**SERPING1, Serpin family G member 1 in Bos taurus**

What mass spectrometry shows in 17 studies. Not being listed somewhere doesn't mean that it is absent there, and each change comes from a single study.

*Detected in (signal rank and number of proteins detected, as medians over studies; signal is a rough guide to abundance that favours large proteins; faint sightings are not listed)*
- milk	no. 70 of 400 (3 studies, 56 to 150)
- cottage cheese (microbial community with Bos taurus)	no. 99 of 700 (1 study)
- sour cream (microbial community with Bos taurus)	no. 96 of 400 (1 study)
- Brie cheese (microbial community with Bos taurus)	no. 190 of 1400 (1 study)
- yogurt (microbial community with Bos taurus)	no. 130 of 580 (1 study)
- blood plasma	no. 84 of 220 (2 studies, 79 to 88)
- milk (Bos mutus with Bos taurus)	no. 140 of 410 (1 study)
- 8-12 cell embryo	no. 750 of 1600 (1 study)
- submandibular gland	no. 1200 of 3100 (1 study)
- anterior pituitary	no. 1400 of 3800 (1 study)
- kidney	no. 1600 of 5200 (1 study)
- corpus luteum	no. 930 of 1700 (1 study)
- testis	no. 1500 of 4400 (1 study)
- 4-6 cell embryo	no. 990 of 1600 (1 study)
- rumen epithelium	no. 1400 of 3000 (1 study)
- blastocyst	no. 1500 of 2300 (1 study)

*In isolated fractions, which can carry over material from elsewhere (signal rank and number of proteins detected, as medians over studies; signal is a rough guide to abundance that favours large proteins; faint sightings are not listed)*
- infant formula, extracellular vesicles	no. 61 of 480 (1 study)
- blood serum, filter-retained particles	no. 200 of 1100 (1 study)
- ovarian medulla, decellularized extracellular matrix	no. 520 of 2200 (1 study)

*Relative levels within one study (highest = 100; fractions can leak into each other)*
- ovarian medulla decellularized extracellular matrix 100, ovarian cortex decellularized extracellular matrix 55, oviduct decellularized extracellular matrix 29, endometrium decellularized extracellular matrix 29

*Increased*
- culture medium of knee articular cartilage explants from 1-2-week-old calves; TNFα/IL-6/sIL-6R cytokines vs untreated: 6.2-fold (n=3)
- culture medium of knee articular cartilage explants from 1-2-week-old calves; injury plus cytokines vs untreated: 8.8-fold (n=3)

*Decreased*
- culture medium of knee articular cartilage explants from 1-2-week-old calves; dexamethasone vs untreated: 1.7-fold (n=3)
- culture medium of knee articular cartilage explants from 1-2-week-old calves; dexamethasone vs none, both with cytokines: 1.7-fold (n=3)
- culture medium of knee articular cartilage explants from 1-2-week-old calves; dexamethasone vs none, both after mechanical injury: 4.4-fold (n=3)
- culture medium of knee articular cartilage explants from 1-2-week-old calves; dexamethasone vs none, both with injury plus cytokines: 2.6-fold (n=3)
- corpus luteum of German Fleckvieh dairy cows; estrous cycle day 8-12 vs day 5-7: 2.2-fold (n=8)

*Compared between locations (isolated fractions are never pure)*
- Bos taurus decellularized extracellular matrix; ovarian cortex vs ovarian medulla: 1.8-fold lower (n=10)